SLC25A53 – Solute carrier family 25 member 53, Homo sapiens

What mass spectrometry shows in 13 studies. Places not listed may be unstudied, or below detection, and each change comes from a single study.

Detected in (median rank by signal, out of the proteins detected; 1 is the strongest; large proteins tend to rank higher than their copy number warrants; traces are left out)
- iPSC-derived neural stem cells (Homo sapiens with Dengue virus)  no. 660 of 1500 (1 study)
- iPSC-derived neural stem cells  no. 700 of 1500 (1 study)
- brain organoids (Homo sapiens with Oropouche virus)  no. 1400 of 5200 (1 study)
- iPSC-derived neural stem cells (Homo sapiens with Zika virus)  no. 770 of 1500 (1 study)
- iPSC-derived dopaminergic neurons  no. 2800 of 8800 (1 study)
- telencephalic organoids  no. 2900 of 5900 (1 study)
- neurons  no. 3200 of 5800 (1 study)
- double-positive cells  no. 3200 of 5800 (1 study)
- neural progenitor cells  no. 3400 of 5700 (1 study)
- LGG275 astrocytoma cells  no. 3300 of 5300 (1 study)
- pancreatic islets  no. 3900 of 6900 (1 study)
- iPSC-derived neural cells  no. 5000 of 8300 (1 study)
- prefrontal cortex  no. 5900 of 8500 (1 study)

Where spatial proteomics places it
- mitochondrion  iNeurons

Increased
- cortical organoids (IDMA medium) vs undifferentiated iPSCs, in 10-week cortical organoids differentiated from human induced pluripotent stem cells vs human induced pluripotent stem cells (UCLiOO017-A-1 line): quantified only in IDMA organoid (n=3)
- 30 days of differentiation vs undifferentiated stem cells, in human neocortex-derived neuroepithelial stem cell cultures: 3.4× (n=3)
- 60 days of differentiation vs undifferentiated stem cells, in human neocortex-derived neuroepithelial stem cell cultures: 4.3× (n=3)
- 90 days of differentiation vs undifferentiated stem cells, in human neocortex-derived neuroepithelial stem cell cultures: 3.9× (n=3)
- day 4 vs day 0 of neuronal differentiation, in H9 human embryonic stem cells differentiating into induced neurons by NGN2 induction: 1.5× (n=2)
- day 6 vs day 0 of neuronal differentiation, in H9 human embryonic stem cells differentiating into induced neurons by NGN2 induction: 1.8× (n=2)
- day 8 vs day 0 of neuronal differentiation, in H9 human embryonic stem cells differentiating into induced neurons by NGN2 induction: 2.1× (n=2)
- day 10 vs day 0 of neuronal differentiation, in H9 human embryonic stem cells differentiating into induced neurons by NGN2 induction: 2.4× (n=2)
- day 12 vs day 0 of neuronal differentiation, in H9 human embryonic stem cells differentiating into induced neurons by NGN2 induction: 2.6× (n=2)

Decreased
- HSV-1 (MOI 1, 5 days) vs mock infection, in human iPSC-derived (KOLF2.1J) neurons differentiated for 21 days: 1.6× (n=3)

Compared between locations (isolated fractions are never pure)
- hSYN1::dTomato+ neurons vs SOX2::EGFP+ progenitors at day 60, in Homo sapiens: 1.5× higher (n=3)